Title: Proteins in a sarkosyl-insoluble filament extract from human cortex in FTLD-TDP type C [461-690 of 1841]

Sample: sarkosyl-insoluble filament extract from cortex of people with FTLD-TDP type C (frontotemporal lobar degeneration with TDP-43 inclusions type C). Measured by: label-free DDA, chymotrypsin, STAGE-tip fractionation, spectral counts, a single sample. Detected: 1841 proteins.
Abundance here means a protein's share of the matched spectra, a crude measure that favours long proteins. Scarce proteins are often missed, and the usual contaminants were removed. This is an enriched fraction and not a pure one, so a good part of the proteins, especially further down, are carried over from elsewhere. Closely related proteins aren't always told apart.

rank	symbol	accession	protein_name	amount (%)	annotated_in
461	RAB10	P61026	Ras-related protein Rab-10	0.047	cytoplasmic vesicle membrane and Golgi
462	AKR1C1	Q04828	Aldo-keto reductase family 1 member C1	0.047	cytoplasm and cytosol
463	WASHC4	Q2M389	WASH complex subunit 4	0.047	early endosome
464	PGBD5	Q8N414	PiggyBac transposable element-derived protein 5	0.047	nucleus
465	COPG1	Q9Y678	Coatomer subunit gamma-1	0.047	cytoplasm and Golgi
466	SARS2	Q9NP81	Serine--tRNA ligase, mitochondrial	0.047	mitochondrion
467	SRRT	Q9BXP5	Serrate RNA effector molecule homolog	0.047	nucleus and nucleoplasm
468	SFPQ	P23246	Splicing factor, proline- and glutamine-rich	0.047	nucleus and cytoplasm
469	RAB7A	P51149	Ras-related protein Rab-7a	0.047	cytoplasmic vesicle and phagosome membrane
470	PFKM	P08237	ATP-dependent 6-phosphofructokinase, muscle type	0.047	cytoplasm
471	CTNNB1	P35222	Catenin beta-1	0.047	cytoplasm and nucleus
472	HSDL2	Q6YN16	Hydroxysteroid dehydrogenase-like protein 2	0.045	peroxisome and mitochondrion
473	LANCL1	O43813	Glutathione S-transferase LANCL1	0.045	cytoplasm and cell membrane
474	TCP1	P17987	T-complex protein 1 subunit alpha	0.045	cytoplasm and cytosol
475	ALDOA	P04075	Fructose-bisphosphate aldolase A	0.045	cytoplasm and myofibril
476	ADD1	P35611	Alpha-adducin	0.045	cytoplasm and cytoskeleton
477	AGPAT3	Q9NRZ7	1-acyl-sn-glycerol-3-phosphate acyltransferase gamma	0.045	endoplasmic reticulum and nucleus
478	MT-CYB	P00156	Cytochrome b	0.045	mitochondrion
479	PCYT1A	P49585	Choline-phosphate cytidylyltransferase A	0.045	cytoplasm and cytosol
480	HNRNPC	P07910	Heterogeneous nuclear ribonucleoproteins C1/C2	0.045	nucleus
481	KYAT3	Q6YP21	Kynurenine--oxoglutarate transaminase 3	0.045	
482	RHOA	P61586	Transforming protein RhoA	0.045	cell membrane and cytoplasm
483	CTPS1	P17812	CTP synthase 1	0.045	cytoplasm and cytosol
484	PCYT2	Q99447	Ethanolamine-phosphate cytidylyltransferase	0.045	
485	RHOG	P84095	Rho-related GTP-binding protein RhoG	0.045	cell membrane
486	PGK1	P00558	Phosphoglycerate kinase 1	0.045	cytoplasm and cytosol
487	SYT1	P21579	Synaptotagmin-1	0.045	cytoplasmic vesicle and secretory vesicle membrane
488	CAMKV	Q8NCB2	CaM kinase-like vesicle-associated protein	0.045	cell membrane and cytoplasmic vesicle membrane
489	CTNNA2	P26232	Catenin alpha-2	0.045	cell membrane and cytoplasm
490	TAP1	Q03518	Antigen peptide transporter 1	0.045	endoplasmic reticulum
491	CRIP2	P52943	Cysteine-rich protein 2	0.045	
492	FAM210A	Q96ND0	Protein FAM210A	0.045	membrane and mitochondrion
493	CPT2	P23786	Carnitine O-palmitoyltransferase 2, mitochondrial	0.045	mitochondrion
494	FARSA	Q9Y285	Phenylalanine--tRNA ligase alpha subunit	0.045	cytoplasm
495	WDR7	Q9Y4E6	WD repeat-containing protein 7	0.042	
496	FARP1	Q9Y4F1	FERM, ARHGEF and pleckstrin domain-containing protein 1	0.042	cell membrane and synapse
497	GATD3	P0DPI2	Glutamine amidotransferase-like class 1 domain-containing protein 3, mitochondrial	0.042	mitochondrion
498	ATP2A2	P16615	Sarcoplasmic/endoplasmic reticulum calcium ATPase 2	0.042	endoplasmic reticulum and sarcoplasmic reticulum membrane
499	ATPAF1	Q5TC12	ATP synthase mitochondrial F1 complex assembly factor 1	0.042	mitochondrion
500	RPH3A	Q9Y2J0	Rabphilin-3A	0.042	cytoplasmic vesicle and secretory vesicle
501	HBB	P68871	Hemoglobin subunit beta	0.042	
502	TMT1A	Q9H8H3	Thiol S-methyltransferase TMT1A	0.042	lipid droplet and endoplasmic reticulum
503	PDE12	Q6L8Q7	2',5'-phosphodiesterase 12	0.042	mitochondrion
504	YES1	P07947	Tyrosine-protein kinase Yes	0.042	cell membrane and cytoplasm
505	RACK1	P63244	Small ribosomal subunit protein RACK1	0.042	cell membrane and cytoplasm
506	DNM3	Q9UQ16	Dynamin-3	0.042	cytoplasm and cytoskeleton
507	AGAP2	Q99490	Arf-GAP with GTPase, ANK repeat and PH domain-containing protein 2	0.042	cytoplasm and nucleus
508	ACAA2	P42765	3-ketoacyl-CoA thiolase, mitochondrial	0.042	mitochondrion
509	TNR	Q92752	Tenascin-R	0.042	secreted and extracellular space
510	SF3B1	O75533	Splicing factor 3B subunit 1	0.042	nucleus
511	DSTN	P60981	Destrin	0.042	
512	MAP1A	P78559	Microtubule-associated protein 1A	0.042	cytoplasm and cytoskeleton
513	TBCB	Q99426	Tubulin-folding cofactor B	0.042	cytoplasm and cytoskeleton
514	TOLLIP	Q9H0E2	Toll-interacting protein	0.042	cytoplasm and endosome
515	EIF4H	Q15056	Eukaryotic translation initiation factor 4H	0.042	cytoplasm and perinuclear region
516	TPI1	P60174	Triosephosphate isomerase	0.042	cytoplasm
517	PADI2	Q9Y2J8	Protein-arginine deiminase type-2	0.042	cytoplasm
518	YWHAQ	P27348	14-3-3 protein theta	0.042	cytoplasm
519	PPP2CA	P67775	Serine/threonine-protein phosphatase 2A catalytic subunit alpha isoform	0.042	cytoplasm and nucleus
520	MARK2	Q7KZI7	Serine/threonine-protein kinase MARK2	0.042	cell membrane and cytoplasm
521	HIBCH	Q6NVY1	3-hydroxyisobutyryl-CoA hydrolase, mitochondrial	0.042	mitochondrion
522	SURF4	O15260	Surfeit locus protein 4	0.04	endoplasmic reticulum and Golgi
523	GNAI1	P63096	Guanine nucleotide-binding protein G(i) subunit alpha-1	0.04	nucleus and cytoplasm
524	AGPAT5	Q9NUQ2	1-acyl-sn-glycerol-3-phosphate acyltransferase epsilon	0.04	endoplasmic reticulum and nucleus
525	NUDT19	A8MXV4	Acyl-coenzyme A diphosphatase NUDT19	0.04	peroxisome
526	GET1	O00258	Guided entry of tail-anchored proteins factor 1	0.04	endoplasmic reticulum
527	HSPA12B	Q96MM6	Heat shock 70 kDa protein 12B	0.04	
528	RPS15A	P62244	Small ribosomal subunit protein uS8	0.04	cytoplasm and nucleus
529	GOLGA4	Q13439	Golgin subfamily A member 4	0.04	cytoplasm and Golgi
530	PACS1	Q6VY07	Phosphofurin acidic cluster sorting protein 1	0.04	Golgi
531	NDUFA4	O00483	Cytochrome c oxidase subunit NDUFA4	0.04	mitochondrion
532	PIN1	Q13526	Peptidyl-prolyl cis-trans isomerase NIMA-interacting 1	0.04	nucleus and cytoplasm
533	CSRP1	P21291	Cysteine and glycine-rich protein 1	0.04	nucleus
534	SHMT2	P34897	Serine hydroxymethyltransferase, mitochondrial	0.04	mitochondrion and cytoplasm
535	ANKS1B	Q7Z6G8	Ankyrin repeat and sterile alpha motif domain-containing protein 1B	0.04	cytoplasm and nucleus
536	TRIM3	O75382	Tripartite motif-containing protein 3	0.04	cytoplasm and early endosome
537	RPL4	P36578	Large ribosomal subunit protein uL4	0.04	cytoplasm
538	RPL32	P62910	Large ribosomal subunit protein eL32	0.04	cytoplasm
539	DDX46	Q7L014	Probable ATP-dependent RNA helicase DDX46	0.04	nucleus and cajal body
540	GBE1	Q04446	1,4-alpha-glucan-branching enzyme	0.04	
541	GRIA2	P42262	Glutamate receptor 2	0.04	cell membrane and postsynaptic cell membrane
542	PSPC1	Q8WXF1	Paraspeckle component 1	0.04	nucleus and nucleolus
543	PHF24	Q9UPV7	PHD finger protein 24	0.04	
544	SFXN4	Q6P4A7	Sideroflexin-4	0.04	mitochondrion
545	PTK2B	Q14289	Protein-tyrosine kinase 2-beta	0.04	cytoplasm and perinuclear region
546	TMEM135	Q86UB9	Transmembrane protein 135	0.04	mitochondrion and peroxisome
547	KIF5C	O60282	Kinesin heavy chain isoform 5C	0.04	cytoplasm and cytoskeleton
548	SUCLG2	Q96I99	Succinate--CoA ligase [GDP-forming] subunit beta, mitochondrial	0.04	mitochondrion
549	RPA1	P27694	Replication protein A 70 kDa DNA-binding subunit	0.04	nucleus and pml body
550	SRCIN1	Q9C0H9	SRC kinase signaling inhibitor 1	0.04	cytoplasm and cytoskeleton
551	PHYH	O14832	Phytanoyl-CoA dioxygenase, peroxisomal	0.04	peroxisome
552	NDUFS7	O75251	NADH dehydrogenase [ubiquinone] iron-sulfur protein 7, mitochondrial	0.04	mitochondrion
553	ACOT7	O00154	Cytosolic acyl coenzyme A thioester hydrolase	0.04	cytoplasm and cytosol
554	MAPK3	P27361	Mitogen-activated protein kinase 3	0.04	cytoplasm and nucleus
555	FUBP3	Q96I24	Far upstream element-binding protein 3	0.04	nucleus
556	ABCB7	O75027	Iron-sulfur clusters transporter ABCB7, mitochondrial	0.04	mitochondrion
557	NOVA1	P51513	RNA-binding protein Nova-1	0.04	nucleus
558	IDH3B	O43837	Isocitrate dehydrogenase [NAD] subunit beta, mitochondrial	0.04	mitochondrion
559	EIF4A2	Q14240	Eukaryotic initiation factor 4A-II	0.037	
560	MAOA	P21397	Amine oxidase [flavin-containing] A	0.037	mitochondrion
561	PIP4K2A	P48426	Phosphatidylinositol 5-phosphate 4-kinase type-2 alpha	0.037	cell membrane and nucleus
562	SLC1A4	P43007	Neutral amino acid transporter A	0.037	membrane and melanosome
563	PRDX6	P30041	Peroxiredoxin-6	0.037	cytoplasm and lysosome
564	HIP1R	O75146	Huntingtin-interacting protein 1-related protein	0.037	cytoplasm and perinuclear region
565	RPL6	Q02878	Large ribosomal subunit protein eL6	0.037	cytoplasm and cytosol
566	CRKL	P46109	Crk-like protein	0.037	
567	RPS11	P62280	Small ribosomal subunit protein uS17	0.037	cytoplasm and nucleus
568	HSPH1	Q92598	Heat shock protein 105 kDa	0.037	cytoplasm
569	SACM1L	Q9NTJ5	Phosphatidylinositol-3-phosphatase SAC1	0.037	endoplasmic reticulum and Golgi
570	ZFR	Q96KR1	Zinc finger RNA-binding protein	0.037	nucleus and cytoplasm
571	ELAVL1	Q15717	ELAV-like protein 1	0.037	cytoplasm and nucleus
572	STXBP6	Q8NFX7	Syntaxin-binding protein 6	0.037	cytoplasm and membrane
573	PEX11B	O96011	Peroxisomal membrane protein 11B	0.037	peroxisome
574	RBM10	P98175	RNA-binding protein 10	0.037	nucleus
575	SDR39U1	Q9NRG7	Epimerase family protein SDR39U1	0.037	
576	UQCRFS1	P47985	Cytochrome b-c1 complex subunit Rieske, mitochondrial	0.037	mitochondrion
577	DLGAP3	O95886	Disks large-associated protein 3	0.037	cell membrane and postsynaptic density
578	UBA2	Q9UBT2	SUMO-activating enzyme subunit 2	0.037	cytoplasm and nucleus
579	NFS1	Q9Y697	Cysteine desulfurase	0.037	mitochondrion and cytoplasm
580	DST	Q03001	Dystonin	0.037	cytoplasm and cytoskeleton
581	TMX2	Q9Y320	Thioredoxin-related transmembrane protein 2	0.037	endoplasmic reticulum and mitochondrion
582	EIF2AK2	P19525	Interferon-induced, double-stranded RNA-activated protein kinase	0.037	cytoplasm and nucleus
583	MAOB	P27338	Amine oxidase [flavin-containing] B	0.037	mitochondrion
584	PLEKHA1	Q9HB21	Pleckstrin homology domain-containing family A member 1	0.037	cytoplasm and cell membrane
585	NOP56	O00567	Nucleolar protein 56	0.037	nucleus and nucleolus
586	ACSS3	Q9H6R3	Acyl-CoA synthetase short-chain family member 3, mitochondrial	0.037	mitochondrion
587	PLA2G6	O60733	85/88 kDa calcium-independent phospholipase A2	0.037	cytoplasm and cell membrane
588	SAMHD1	Q9Y3Z3	Deoxynucleoside triphosphate triphosphohydrolase SAMHD1	0.037	nucleus and chromosome
589	ALDH3A2	P51648	Aldehyde dehydrogenase family 3 member A2	0.035	microsome membrane and endoplasmic reticulum
590	HP1BP3	Q5SSJ5	Heterochromatin protein 1-binding protein 3	0.035	nucleus and chromosome
591	ATP5MG	O75964	ATP synthase F(0) complex subunit g, mitochondrial	0.035	mitochondrion
592	PFN2	P35080	Profilin-2	0.035	cytoplasm and cytoskeleton
593	MTHFD1L	Q6UB35	Monofunctional C1-tetrahydrofolate synthase, mitochondrial	0.035	mitochondrion
594	TUBB3	Q13509	Tubulin beta-3 chain	0.035	cytoplasm and cytoskeleton
595	DIS3	Q9Y2L1	Exosome complex exonuclease RRP44	0.035	cytoplasm and nucleus
596	COX15	Q7KZN9	Heme A synthase COX15	0.035	mitochondrion
597	HACL1	Q9UJ83	2-hydroxyacyl-CoA lyase 1	0.035	peroxisome
598	AKAP8L	Q9ULX6	A-kinase anchor protein 8-like	0.035	nucleus and pml body
599	SLC25A42	Q86VD7	Mitochondrial coenzyme A transporter SLC25A42	0.035	mitochondrion
600	SYP	P08247	Synaptophysin	0.035	cytoplasmic vesicle and secretory vesicle
601	SPTBN4	Q9H254	Spectrin beta chain, non-erythrocytic 4	0.035	cytoplasm and cytoskeleton
602	PCK2	Q16822	Phosphoenolpyruvate carboxykinase [GTP], mitochondrial	0.035	mitochondrion
603	VCP	P55072	Transitional endoplasmic reticulum ATPase	0.035	cytoplasm and cytosol
604	FMNL2	Q96PY5	Formin-like protein 2	0.035	cytoplasm
605	KLHL22	Q53GT1	Kelch-like protein 22	0.035	cytoplasm and cytosol
606	ACAA1	P09110	3-ketoacyl-CoA thiolase, peroxisomal	0.035	peroxisome
607	VCAN	P13611	Versican core protein	0.035	secreted and extracellular space
608	RAB14	P61106	Ras-related protein Rab-14	0.035	recycling endosome and early endosome membrane
609	OAT	P04181	Ornithine aminotransferase, mitochondrial	0.035	mitochondrion
610	FAM98B	Q52LJ0	Protein FAM98B	0.035	nucleus and cytoplasm
611	LCLAT1	Q6UWP7	Lysocardiolipin acyltransferase 1	0.035	endoplasmic reticulum
612	UBQLN2	Q9UHD9	Ubiquilin-2	0.035	cytoplasm and nucleus
613	U2AF1	Q01081	Splicing factor U2AF 35 kDa subunit	0.035	nucleus
614	P2RY12	Q9H244	P2Y purinoceptor 12	0.035	cell membrane
615	MT-ND5	P03915	NADH-ubiquinone oxidoreductase chain 5	0.035	mitochondrion
616	NDUFB5	O43674	NADH dehydrogenase [ubiquinone] 1 beta subcomplex subunit 5, mitochondrial	0.035	mitochondrion
617	RPL21	P46778	Large ribosomal subunit protein eL21	0.035	cytoplasm and cytosol
618	CFL2	Q9Y281	Cofilin-2	0.035	nucleus and cytoplasm
619	GNAS	P63092	Guanine nucleotide-binding protein G(s) subunit alpha isoforms short	0.035	cell membrane
620	EEF2	P13639	Elongation factor 2	0.035	cytoplasm and nucleus
621	ACOT9	Q9Y305	Acyl-coenzyme A thioesterase 9, mitochondrial	0.035	mitochondrion
622	ARHGAP35	Q9NRY4	Rho GTPase-activating protein 35	0.035	cytoplasm and cytoskeleton
623	CCDC93	Q567U6	Coiled-coil domain-containing protein 93	0.035	early endosome
624	NUMA1	Q14980	Nuclear mitotic apparatus protein 1	0.035	nucleus and nucleoplasm
625	TRIM28	Q13263	Transcription intermediary factor 1-beta	0.032	nucleus
626	CAND1	Q86VP6	Cullin-associated NEDD8-dissociated protein 1	0.032	cytoplasm and nucleus
627	CELF1	Q92879	CUGBP Elav-like family member 1	0.032	nucleus and cytoplasm
628	RTL8C	A6ZKI3	Retrotransposon Gag-like protein 8C	0.032	
629	DLG2	Q15700	Disks large homolog 2	0.032	cell membrane and postsynaptic density
630	DYNC1LI2	O43237	Cytoplasmic dynein 1 light intermediate chain 2	0.032	cytoplasm and cytoskeleton
631	TIAL1	Q01085	Nucleolysin TIAR	0.032	nucleus and cytoplasm
632	DHRS4	Q9BTZ2	Dehydrogenase/reductase SDR family member 4	0.032	peroxisome and nucleus
633	CCT6A	P40227	T-complex protein 1 subunit zeta	0.032	cytoplasm
634	MT-ND1	P03886	NADH-ubiquinone oxidoreductase chain 1	0.032	mitochondrion
635	MBNL1	Q9NR56	Muscleblind-like protein 1	0.032	nucleus and cytoplasm
636	TBC1D24	Q9ULP9	TBC1 domain family member 24	0.032	cell membrane and cytoplasm
637	PTPN23	Q9H3S7	Tyrosine-protein phosphatase non-receptor type 23	0.032	nucleus and cytoplasm
638	SNRNP40	Q96DI7	U5 small nuclear ribonucleoprotein 40 kDa protein	0.032	nucleus
639	PLIN3	O60664	Perilipin-3	0.032	lipid droplet and endosome membrane
640	RPL35	P42766	Large ribosomal subunit protein uL29	0.032	cytoplasm
641	KHDRBS3	O75525	KH domain-containing, RNA-binding, signal transduction-associated protein 3	0.032	nucleus
642	ABHD10	Q9NUJ1	Palmitoyl-protein thioesterase ABHD10, mitochondrial	0.032	mitochondrion
643	PABPC1	P11940	Polyadenylate-binding protein 1	0.032	cytoplasm and stress granule
644	RUFY3	Q7L099	Protein RUFY3	0.032	cytoplasm and endomembrane system
645	AGAP3	Q96P47	Arf-GAP with GTPase, ANK repeat and PH domain-containing protein 3	0.032	cytoplasm
646	SUGT1	Q9Y2Z0	Protein SGT1 homolog	0.032	cytoplasm and nucleus
647	ADD2	P35612	Beta-adducin	0.032	cytoplasm and cytoskeleton
648	MAST1	Q9Y2H9	Microtubule-associated serine/threonine-protein kinase 1	0.032	cell membrane and cytoplasm
649	RPL13	P26373	Large ribosomal subunit protein eL13	0.032	cytoplasm
650	ACACA	Q13085	Acetyl-CoA carboxylase 1	0.032	cytoplasm and cytosol
651	LONP2	Q86WA8	Lon protease homolog 2, peroxisomal	0.032	peroxisome
652	SEC23A	Q15436	Protein transport protein Sec23A	0.032	cytoplasmic vesicle and copii-coated vesicle membrane
653	STAT1	P42224	Signal transducer and activator of transcription 1-alpha/beta	0.032	cytoplasm and nucleus
654	DDX39A	O00148	ATP-dependent RNA helicase DDX39A	0.032	nucleus and cytoplasm
655	COPG2	Q9UBF2	Coatomer subunit gamma-2	0.032	cytoplasm and cytosol
656	TMEM109	Q9BVC6	Voltage-gated monoatomic cation channel TMEM109	0.032	nucleus and endoplasmic reticulum
657	NDUFA6	P56556	NADH dehydrogenase [ubiquinone] 1 alpha subcomplex subunit 6	0.032	mitochondrion
658	TLN2	Q9Y4G6	Talin-2	0.032	cytoplasm and cell junction
659	TUBB	P07437	Tubulin beta chain	0.032	cytoplasm and cytoskeleton
660	COASY	Q13057	Bifunctional coenzyme A synthase	0.032	cytoplasm and mitochondrion
661	RASGRF2	O14827	Ras-specific guanine nucleotide-releasing factor 2	0.032	cytoplasm and cell membrane
662	DYNC1I2	Q13409	Cytoplasmic dynein 1 intermediate chain 2	0.032	cytoplasm and cytoskeleton
663	EEA1	Q15075	Early endosome antigen 1	0.032	cytoplasm and early endosome membrane
664	MOG	Q16653	Myelin-oligodendrocyte glycoprotein	0.032	cell membrane
665	ESYT1	Q9BSJ8	Extended synaptotagmin-1	0.032	endoplasmic reticulum and cell membrane
666	CADPS	Q9ULU8	Calcium-dependent secretion activator 1	0.032	synapse and cytoplasmic vesicle
667	AK5	Q9Y6K8	Adenylate kinase isoenzyme 5	0.032	cytoplasm
668	MTCH2	Q9Y6C9	Mitochondrial carrier homolog 2	0.032	mitochondrion
669	WDR82	Q6UXN9	WD repeat-containing protein 82	0.032	nucleus and chromosome
670	KIAA1217	Q5T5P2	Sickle tail protein homolog	0.032	cytoplasm and cytoskeleton
671	GARS1	P41250	Glycine--tRNA ligase	0.032	cytoplasm and cell projection
672	ABCD2	Q9UBJ2	ATP-binding cassette sub-family D member 2	0.032	peroxisome
673	PIP5K1C	O60331	Phosphatidylinositol 4-phosphate 5-kinase type-1 gamma	0.032	cell membrane and endomembrane system
674	SEC16A	O15027	Protein transport protein Sec16A	0.03	endoplasmic reticulum and Golgi
675	GLRX5	Q86SX6	Glutaredoxin-related protein 5, mitochondrial	0.03	mitochondrion
676	SPTBN2	O15020	Spectrin beta chain, non-erythrocytic 2	0.03	cytoplasm and cytoskeleton
677	UPF1	Q92900	Regulator of nonsense transcripts 1	0.03	cytoplasm and p-body
678	NDUFA11	Q86Y39	NADH dehydrogenase [ubiquinone] 1 alpha subcomplex subunit 11	0.03	mitochondrion
679	PPP1CB	P62140	Serine/threonine-protein phosphatase PP1-beta catalytic subunit	0.03	cytoplasm and nucleus
680	NCK2	O43639	Cytoplasmic protein NCK2	0.03	cytoplasm and endoplasmic reticulum
681	CAPZB	P47756	F-actin-capping protein subunit beta	0.03	cytoplasm and cytoskeleton
682	SON	P18583	Protein SON	0.03	nucleus
683	IDH3A	P50213	Isocitrate dehydrogenase [NAD] subunit alpha, mitochondrial	0.03	mitochondrion
684	RPL26L1	Q9UNX3	Ribosomal protein uL24-like	0.03	
685	DNAJB6	O75190	DnaJ homolog subfamily B member 6	0.03	cytoplasm and perinuclear region
686	PREPL	Q4J6C6	Prolyl endopeptidase-like	0.03	cytoplasm and cytosol
687	CCT2	P78371	T-complex protein 1 subunit beta	0.03	cytoplasm
688	UBXN6	Q9BZV1	UBX domain-containing protein 6	0.03	cytoplasm and cytosol
689	GDI2	P50395	Rab GDP dissociation inhibitor beta	0.03	cytoplasm and membrane
690	ARHGEF7	Q14155	Rho guanine nucleotide exchange factor 7	0.03	cell junction and focal adhesion